# park7 (Parkinson disease protein 7 homolog) in Danio rerio

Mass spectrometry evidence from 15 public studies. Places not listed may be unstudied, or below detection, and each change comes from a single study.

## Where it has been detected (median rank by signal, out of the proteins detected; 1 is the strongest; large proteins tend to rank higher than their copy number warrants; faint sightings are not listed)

• retina	no. 140 of 1300 (1 study)
• atrium	no. 350 of 5300 (1 study)
• ventricle	no. 360 of 5000 (1 study)
• endothelial cells	no. 260 of 2000 (1 study)
• brain	no. 170 of 800 (1 study)
• liver	no. 330 of 3000 (2 studies, 320 to 340)
• embryo	no. 620 of 5700 (2 studies, 110 to 1100)
• sperm	no. 620 of 4700 (1 study)
• eye	no. 580 of 2700 (1 study)
• larva	no. 960 of 6000 (1 study)
• heart atrium	no. 540 of 830 (1 study)
• larval trunk	no. 1500 of 5700 (1 study)
• testis	no. 740 of 1100 (1 study)
• PAC2 cells	no. 2500 of 6400 (1 study)

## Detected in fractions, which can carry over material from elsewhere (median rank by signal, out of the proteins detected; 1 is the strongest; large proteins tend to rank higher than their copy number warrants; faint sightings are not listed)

• lens, cortex	no. 260 of 1600 (1 study)
• lens, nucleus	no. 260 of 1500 (1 study)

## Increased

• day 28 (late stationary phase) vs day 4 (early exponential phase), in zebrafish PAC2 embryonic cell line cultured cells: 1.5x (n=3)